## PLEKHA3 (Pleckstrin homology domain-containing family A member 3), Homo sapiens

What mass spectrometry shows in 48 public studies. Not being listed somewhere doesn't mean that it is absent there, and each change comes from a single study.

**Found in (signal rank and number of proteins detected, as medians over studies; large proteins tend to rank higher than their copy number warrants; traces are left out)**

- articular chondrocytes: rank 4200 of 7200 (1 study)
- MM.1S cells: rank 4200 of 7000 (3 studies, 3900 to 5300)
- RKO cells: rank 4300 of 7000 (1 study)
- HAP1 cells: rank 4800 of 8600 (3 studies, 4700 to 4900)
- LNCaP cells: rank 4900 of 8800 (1 study)
- retinal pigment epithelium: rank 4400 of 7100 (1 study)
- SH-SY5Y cells: rank 4900 of 8700 (1 study)
- LM2 cells: rank 4500 of 7100 (1 study)
- Mast97 cells: rank 5100 of 8700 (1 study)
- LS180 cells: rank 5800 of 11000 (1 study)
- KCNR cells: rank 5200 of 8700 (1 study)
- IMR-90 cells: rank 5000 of 8100 (1 study)
- PC-3 cells: rank 5300 of 9000 (1 study)
- HCT116 cells: rank 6000 of 11000 (1 study)
- MDA-MB-468 cells: rank 6100 of 11000 (1 study)
- HEK293 cells: rank 5500 of 8700 (3 studies, 4800 to 5800)
- MAST109 cells: rank 5500 of 8700 (1 study)
- Flp-In 293 cells: rank 5200 of 7700 (1 study)
- NCI-H660 cells: rank 5800 of 9500 (1 study)
- A549 cells: rank 5500 of 7900 (1 study)
- HMC3 cells: rank 5700 of 8200 (1 study)
- HT-1080 cells: rank 6000 of 8900 (1 study)
- colorectal tumor: rank 6500 of 10000 (1 study)
- T-REx-293 cells: rank 6200 of 8900 (1 study)
- SK-MEL-28 cells: rank 7300 of 11000 (1 study)

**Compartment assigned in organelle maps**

- cytosol (UniProt gives Golgi): NCI-H2009 cells, SGBS preadipocytes
- nucleus (UniProt gives Golgi): NCI-H1975 cells
- nucleosol (UniProt gives Golgi): HCC827 cells
- golgi apparatus: HEK293 cells

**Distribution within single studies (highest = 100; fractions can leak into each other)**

- central nervous system cancer cell lines 100, prostate cancer cell lines 93, endometrium cancer cell lines 70, skin cancer cell lines 64, down to biliary tract cancer cell lines 36

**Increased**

- primary B cells isolated from human peripheral blood and cultured | EBV infection (2 days) vs uninfected | 1.7× (n=3)
- H9 human embryonic stem cells differentiating into induced neurons by NGN2 induction | day 10 vs day 0 of neuronal differentiation | 1.3× (n=2)
- human iPSC-derived endothelial cells vs human induced pluripotent stem cells | iPSC-derived endothelial cells (day 21) vs undifferentiated iPSCs | 4.3× (n=3)
- human induced pluripotent stem cells differentiated into keratinocytes in culture | day 17 of differentiation vs day 0 | 1.6× (n=5)
- human KOLF2.1J iPSCs differentiated into neurons in culture | day 7 of neuronal differentiation vs undifferentiated iPSCs | 1.8× (n=5)
- human KOLF2.1J iPSCs differentiated into neurons in culture | day 10 of neuronal differentiation vs undifferentiated iPSCs | 2.4× (n=5)
- human KOLF2.1J iPSCs differentiated into neurons in culture | day 14 of neuronal differentiation vs undifferentiated iPSCs | 2.6× (n=5)
- human KOLF2.1J iPSCs differentiated into neurons in culture | day 21 of neuronal differentiation vs undifferentiated iPSCs | 2.4× (n=5)
- human Ff-I01 iPSCs differentiated into hepatocyte-like cells in 2D culture | day 7 of differentiation vs day 0 iPSCs | 2.1× (n=3)
- human Ff-I01 iPSCs differentiated into hepatocyte-like cells in 2D culture | day 9 of differentiation vs day 0 iPSCs | 1.8× (n=3)
- human Ff-I01 iPSCs differentiated into hepatocyte-like cells in 2D culture | day 13 of differentiation vs day 0 iPSCs | 1.7× (n=3)
- human Ff-I01 iPSCs differentiated into hepatocyte-like cells in 2D culture | day 21 of differentiation vs day 0 iPSCs | 1.6× (n=3)
- human MCF7 breast cancer cells | long-term estrogen-deprived (LTED) vs parental, both serum-starved and unstimulated | 4.1× (n=3)
- human MCF7 breast cancer cells | tamoxifen-resistant (TAMR) vs parental, both serum-starved and unstimulated | 2× (n=3)
- human MCF7 breast cancer cells | tamoxifen-resistant (TAMR) cells with 4-hydroxytamoxifen vs parental cells in normal medium | 1.8× (n=3)
- human pancreatic ductal adenocarcinoma cells | sotorasib plus JWJ-01-306 vs sotorasib alone (3 days) | 1.5× (n=3)

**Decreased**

- mitochondria isolated from human HEK293 cells | MG132 vs untreated, in wild type | 2.4× (n=3)
- human HEK cells with inducible His-tagged SPG7 | doxycycline-induced SPG7 E409Q vs uninduced (DMSO) | 1.7× (n=5)
- human induced pluripotent stem cells 201B7 vs human dermal fibroblasts HDF1388 in culture | iPSC 201B7 vs parental dermal fibroblasts | 2.4× (n=3)
- human NB1 neuroblastoma cells | ALKAL2 with lorlatinib vs ALKAL2 alone, 24 h | 1.4× (n=2)
- human induced pluripotent stem cell-derived retinal pigment epithelium monolayers | 12 h after enzymatic dissociation vs undissociated monolayer | 1.3× (n=3)

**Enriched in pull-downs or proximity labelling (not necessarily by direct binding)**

- BirA*-FLAG bait BioID streptavidin pull-downs from human Flp-In T-REx 293 cells | Kir2.1 Δ314-315 mutant BioID vs transmembrane control BioID | quantified only in Kir2.1 mutant (n=3)
- anti-FLAG pull-downs from human HEK293T cells | FLAG-USP19 pull-down vs FLAG-MXRA8 pull-down | quantified only in USP19 bait (n=4)
- streptavidin pull-downs of biotinylated proteins from human umbilical vein endothelial cells (HUVEC) | Rab3b-APEX2 pull-down vs NES-APEX2 pull-down | 3.2× (n=3)

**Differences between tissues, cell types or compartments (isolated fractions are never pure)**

- Homo sapiens A549 cells | late vs early endosomes, infected without amphotericin B | 2× higher (n=3)
- Homo sapiens CD4+ T cells | membrane/organelle fraction vs cytosol, resting cells | 1.8× higher (n=3)

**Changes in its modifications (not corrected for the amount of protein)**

- S201 phosphorylation (Q9HB20): human cardiac myocytes (HCM) in culture | 10% serum (10 min) vs untreated | 120× lower (n=4)
- S211 phosphorylation (Q9HB20): human retinal pigment epithelial cells | USP7 inhibitor (2 h) vs untreated | 1.5× lower (n=3)
- S211 phosphorylation (Q9HB20): human retinal pigment epithelial cells | USP7 inhibitor (4 h) vs untreated | 1.5× lower (n=2)
- S211 phosphorylation (Q9HB20): human SW-480 colorectal adenocarcinoma cells | LB-100 (4 µM, 12 h) vs untreated | 2.7× higher (n=4)
- S211 phosphorylation (Q9HB20): human U251 glioblastoma cells | 10 µM ALGERNON (72 h) vs untreated | 1.7× higher (n=4)
- S244 phosphorylation (Q9HB20): human DLD-1 cells | 10% serum (10 min) vs untreated | 1.8× higher (n=4)
- S244 phosphorylation (Q9HB20): human SW-480 colorectal adenocarcinoma cells | LB-100 (4 µM, 12 h) vs untreated | 1.7× lower (n=4)
- S289 phosphorylation (Q9HB20): human cardiac myocytes (HCM) in culture | 10% serum (10 min) vs untreated | 3.1× higher (n=4)
- S289 phosphorylation (Q9HB20): human DLD-1 cells | 10% serum (10 min) vs untreated | 21× higher (n=4)
- S289 phosphorylation (Q9HB20): human HaCaT cells | 10% serum (10 min) vs untreated | 6.6× higher (n=4)
- S289 phosphorylation (Q9HB20): human retinal pigment epithelial cells | okadaic acid vs untreated | 1.8× higher (n=3)
- S289 phosphorylation (Q9HB20): human SU-DHL-4 cells | additional 10% serum (10 min) vs untreated | 45× higher (n=4)
- S289 phosphorylation (Q9HB20): human WM239a melanoma cells stably expressing BRAF V600E | trametinib (1 µM, 2 h) vs DMSO | 3.1× lower (n=4)
- S291 phosphorylation (Q9HB20): human BL-2 Burkitt lymphoma cells | 30 min anti-IgM stimulation vs unstimulated, both with DMSO solvent | 3× higher (n=2)
- Y243 phosphorylation (Q9HB20): human BT-474 cells | 10% serum (10 min) vs untreated | 20× lower (n=4)
- Y243 phosphorylation (Q9HB20): human HaCaT cells | 10% serum (10 min) vs untreated | 3.4× higher (n=4)
- Y243 phosphorylation (Q9HB20): human HepG2 cells | 10% serum (10 min) vs untreated | 4.3× higher (n=4)
- Y243 phosphorylation (Q9HB20): human ML-1 cells | 10% serum (10 min) vs untreated | 3.2× higher (n=4)
- Y243 phosphorylation (Q9HB20): human SU-DHL-4 cells | additional 10% serum (10 min) vs untreated | 7× higher (n=4)